== APZ42_017887 Very-long-chain 3-oxoacyl-CoA reductase, Daphnia magna [A0A164ZEM8] ==

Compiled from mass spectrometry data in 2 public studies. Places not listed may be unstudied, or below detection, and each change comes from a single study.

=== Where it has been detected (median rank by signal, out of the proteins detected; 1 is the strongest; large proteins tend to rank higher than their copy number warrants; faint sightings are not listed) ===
gut | #440 of 5000 (1 study)
whole body | #1000 of 4400 (1 study)
whole organism | #1600 of 2300 (1 study)